## Homo sapiens ING4 – Inhibitor of growth protein 4

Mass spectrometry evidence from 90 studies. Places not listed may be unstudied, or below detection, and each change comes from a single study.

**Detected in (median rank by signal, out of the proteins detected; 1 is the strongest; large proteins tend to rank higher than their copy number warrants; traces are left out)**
* neurons: #1800 of 5800 (1 study)
* iPSC-derived dopaminergic neurons: #2400 of 8800 (1 study)
* double-positive cells: #2000 of 5800 (1 study)
* T-ALL cells: #2600 of 7500 (1 study)
* colorectal tumor: #3500 of 10000 (1 study)
* iPSC-derived cardioids: #2500 of 4600 (1 study)
* iPSC-derived neural cells: #3600 of 8300 (1 study)
* PEO1 cells: #3100 of 6300 (1 study)
* HEK293T cells: #3300 of 6300 (5 studies, 1400 to 5000)
* Flp-In 293 cells: #3600 of 7700 (1 study)
* Jurkat cells: #3700 of 7500 (3 studies, 3500 to 6300)
* Merkel cell carcinoma xenograft tumor (Homo sapiens with Mus musculus): #4400 of 11000 (1 study)
* neural progenitor cells: #3500 of 6700 (2 studies, 2500 to 4500)
* BT-549 cells: #3700 of 7500 (1 study)
* SH-SY5Y cells: #4200 of 9400 (3 studies, 4200 to 6400)
* OVCAR-3 cells: #3800 of 7300 (1 study)
* Kasumi-1 cells: #3100 of 4500 (1 study)
* OV231 cells: #3900 of 7200 (1 study)
* DAOY cells: #3900 of 7000 (1 study)
* T-REx-293 cells: #4400 of 8900 (1 study)
* pancreatic cancer cells: #3700 of 6300 (1 study)
* HEK293 Flp-In cells: #4400 of 8400 (1 study)
* SW620 cells: #4200 of 7900 (1 study)
* U937 cells: #4100 of 6800 (2 studies, 3900 to 4300)
* SW480 cells: #4500 of 8200 (2 studies, 4300 to 4700)
* U1 cells (Homo sapiens with Human immunodeficiency virus 1): #4000 of 6400 (1 study)
* medulloblastoma tumor: #4600 of 8300 (1 study)
* THP-1 cells: #4200 of 6600 (2 studies, 3500 to 4800)
* OPM-2 cells: #4700 of 8100 (1 study)
* cancer cell lines: #4500 of 7300 (1 study)
* N/TERT-1 keratinocytes: #4400 of 6900 (1 study)
* medulloblastoma: #4600 of 7700 (2 studies, 4600 to 4700)
* embryonic stem cells: #5100 of 9300 (2 studies, 4800 to 5500)
* 22Rv1 cells: #4600 of 7300 (1 study)
* CD4+ T cells: #4800 of 7700 (1 study)
* MDA-MB-468 cells: #5700 of 11000 (1 study)
* HEK293 cells: #4800 of 7400 (4 studies, 4500 to 5900)
* HMy2.C1R cells: #4900 of 7700 (1 study)
* proximal tubular epithelial cells: #4400 of 6400 (1 study)
* LP-1 cells: #5000 of 8100 (1 study)
* Ishikawa cells: #4600 of 6800 (1 study)
* induced neurons: #5200 of 8700 (2 studies, 4900 to 5600)
* SEM cells: #5100 of 8100 (1 study)
* glioblastoma cells: #4800 of 7200 (1 study)
* MCF-7 cells: #4800 of 7400 (1 study)
* foreskin fibroblasts: #5300 of 9000 (1 study)
* embryoid bodies: #5500 of 9500 (1 study)
* EBC-1 cells: #4800 of 7100 (1 study)
* TEX cells: #4700 of 6800 (1 study)
* HT-29 cells: #5200 of 8300 (2 studies, 4400 to 6100)
* melanoma: #5000 of 7300 (1 study)
* Huh7 cells: #5600 of 9100 (2 studies, 4000 to 7200)
* ovarian tumor: #5000 of 7300 (1 study)
* induced pluripotent stem cells: #5200 of 7700 (3 studies, 4900 to 6300)
* MCF7 and T47D cells: #5200 of 7400 (1 study)
* 293T cells (Homo sapiens with Severe acute respiratory syndrome coronavirus 2): #5300 of 7600 (1 study)
* lymphoma cell lines: #5800 of 9100 (1 study)
* NCI-H660 cells: #6000 of 9500 (1 study)
* MAST109 cells: #5800 of 8700 (1 study)
* HCT116 cells: #5700 of 8300 (1 study)
* A549 cells (Homo sapiens with Influenza A virus): #5800 of 8600 (1 study)
* HT-1080 cells: #6000 of 8900 (1 study)
* trophectoderm-like cells: #6000 of 8600 (1 study)
* LS180 cells: #6800 of 11000 (1 study)
* SK-MEL-28 cells: #7000 of 11000 (1 study)
* 1321N1 cells: #7100 of 11000 (1 study)

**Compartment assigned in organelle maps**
* nucleus: NCI-H1975 cells, NCI-H727 cells

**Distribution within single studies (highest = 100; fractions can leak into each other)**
* HCC1187 cells 100, HCC1569 cells 86, HCC1937 cells 73, BT-549 cells 72, down to SK-BR-3 cells 39
* Kasumi-10 cells 100, COG-LL-319h cells 86, COG-LL-394h cells 84, 380 cells 84, down to CCRF-SB cells 31
* fractions of neural stem cells: nucleus 100, whole 12, cytosol 9

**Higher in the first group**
* gefitinib (48 h) vs untreated, both with BCL6 siRNA [human A431 epidermoid carcinoma cells]: 1.3x (n=3)
* Torin vs DMSO [cultured human cells (FamC set)]: 1.4x (n=4)
* embryoid bodies vs iPSCs [embryoid bodies differentiated from human hi12 iPSCs vs human hi12 induced pluripotent stem cells]: 1.5x (n=3)
* auxin-induced UPF1 depletion (18 h) vs DMSO [human HCT116 cells with auxin-inducible degron-tagged UPF1]: 1.6x (n=5)
* chronic heat stress 39 °C for 1 day vs 37 °C, wild type [human HEK293T cells]: 1.9x (n=3)
* chronic heat stress 39 °C for 4 days vs 37 °C, wild type [human HEK293T cells]: 1.6x (n=3)
* cysteine-free medium vs complete medium (24 h) [human HEK293T cells]: 1.6x (n=4)
* MLN4924 vs DMSO in complete medium [human HEK293T cells]: 1.6x (n=4)
* MLN4924 vs DMSO in cysteine-free medium [human HEK293T cells]: 1.5x (n=4)
* MG132 (from 2 h after infection) vs no MG132, in vaccinia virus infection at 12 h [human HFFF-TERT fibroblasts]: 1.5x (n=3)
* Ngn2-induced neurons (18 days) vs hiPSCs [human hiPSC-derived Ngn2-induced neurons vs human hiPSCs]: 2.2x (n=2)
* day 8 vs day 0 of neuronal differentiation [H9 human embryonic stem cells differentiating into induced neurons by NGN2 induction]: 1.4x (n=2)
* day 10 vs day 0 of neuronal differentiation [H9 human embryonic stem cells differentiating into induced neurons by NGN2 induction]: 1.5x (n=2)
* day 12 vs day 0 of neuronal differentiation [H9 human embryonic stem cells differentiating into induced neurons by NGN2 induction]: 1.3x (n=2)
* day 7 of neuronal induction vs undifferentiated iPSCs [human iPSC-derived cells carrying doxycycline-inducible NGN2, cultured feeder-free]: 2.3x (n=3)
* day 14 of neuronal induction vs undifferentiated iPSCs [human iPSC-derived cells carrying doxycycline-inducible NGN2, cultured feeder-free]: 1.6x (n=3)
* iPSC 201B7 vs parental dermal fibroblasts [human induced pluripotent stem cells 201B7 vs human dermal fibroblasts HDF1388 in culture]: quantified only in iPSC (n=3)
* day 5 vs day 3 of doxycycline-induced NGN3 differentiation [human NGN3-inducible iPSC-derived neurons (NGN3m line) differentiated in culture]: quantified only in Day 5 (n=3)
* large cell neuroendocrine carcinoma vs adenocarcinoma [early-stage non-small cell lung cancer tumours]: 1.8x (n=10)
* A-83-01 vs no inhibitor, both with TGFb [human LX2 hepatic stellate cells]: 2.3x (n=3)
* tamoxifen-resistant (TAMR) cells with 4-hydroxytamoxifen vs parental cells in normal medium [human MCF7 breast cancer cells]: 2.2x (n=3)
* 5 uM brequinar (24 h) vs DMSO [human PaTu-8902 pancreatic cancer cells]: 1.4x (n=3)

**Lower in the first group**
* EBV infection (2 days) vs uninfected [primary B cells isolated from human peripheral blood and cultured]: 1.9x (n=3)
* EBV infection (4 days) vs uninfected [primary B cells isolated from human peripheral blood and cultured]: 1.9x (n=3)
* EBV infection (7 days) vs uninfected [primary B cells isolated from human peripheral blood and cultured]: 2x (n=3)
* EBV infection (14 days) vs uninfected [primary B cells isolated from human peripheral blood and cultured]: 2.3x (n=3)
* EBV infection (28 days) vs uninfected [primary B cells isolated from human peripheral blood and cultured]: 2.4x (n=3)
* BI03058451 (1 µM, 24 h) vs DMSO [human HEK293 cells]: 1.4x (n=3)
* cycloheximide (100 µg/ml, 24 h) vs DMSO [human HEK293 cells]: 1.3x (n=3)
* 14 days on 2D polystyrene vs day 0 [CD34-positive hematopoietic stem cells from mobilized peripheral blood of healthy donors, expanded in vitro]: 1.9x (n=4)
* 14 days on 3D PDMS scaffolds vs day 0 [CD34-positive hematopoietic stem cells from mobilized peripheral blood of healthy donors, expanded in vitro]: 1.7x (n=4)
* day 4 of differentiation vs day 0 iPSCs [human Ff-I01 iPSCs differentiated into hepatocyte-like cells in 2D culture]: 2.1x (n=2)
* day 13 of differentiation vs day 0 iPSCs [human Ff-I01 iPSCs differentiated into hepatocyte-like cells in 2D culture]: 1.9x (n=3)
* day 21 of differentiation vs day 0 iPSCs [human Ff-I01 iPSCs differentiated into hepatocyte-like cells in 2D culture]: 1.8x (n=3)
* long-term estrogen-deprived (LTED) vs parental, both serum-starved and unstimulated [human MCF7 breast cancer cells]: quantified only in parental 0 min (n=3)
* tamoxifen-resistant (TAMR) vs parental, both serum-starved and unstimulated [human MCF7 breast cancer cells]: 2.5x (n=3)
* palbociclib (7 days) vs DMSO, serum-free medium for the last 24 h [human MDA-MB-231 breast cancer cells]: 1.4x (n=3)
* hypoxia (1% O2, 24 h) vs normoxia (20% O2, 24 h) [primary proximal tubular epithelial cells cultured from human kidney]: 1.3x (n=3)
* differentiation for 10 days vs undifferentiated, wild type [human SH-SY5Y neuroblastoma cells]: 1.5x (n=3)

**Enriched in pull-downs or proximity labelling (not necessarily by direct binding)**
* mutant GFP-ELOF1 pull-down vs GFP alone, after UV [GFP pull-downs from chromatin-enriched fractions of human cells]: quantified only in ELOF1 mutant UV (n=4)

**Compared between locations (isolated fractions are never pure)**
* nucleus vs cytosol, resting cells [Homo sapiens CD4+ T cells]: 6.3x higher (n=3)
* nucleus vs whole cell input [human neural stem cells]: 7.6x higher (n=4)
* nucleus vs cytosol [human neural stem cells]: 11x higher (n=4)
* hSYN1::dTomato+ neurons vs SOX2::EGFP+ progenitors at day 40 [Homo sapiens]: 1.4x higher (n=3)

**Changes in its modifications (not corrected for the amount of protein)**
* K148 acetylation (Q9UNL4): KANSL2 knockout vs wild type [human JJN3 multiple myeloma cells]: 1.5x lower (n=4)
* S150 phosphorylation (Q9UNL4): brigatinib (2.5 µM, 24 h) vs untreated [human OVCAR-8 ovarian cancer cells]: 1.6x higher (n=3)
* S150 phosphorylation (Q9UNL4): copanlisib (24 h) vs vehicle control (24 h) [human pancreatic ductal adenocarcinoma cells]: 1.6x higher (n=3)
* S150 phosphorylation (Q9UNL4): okadaic acid vs untreated [human retinal pigment epithelial cells]: 1.4x lower (n=3)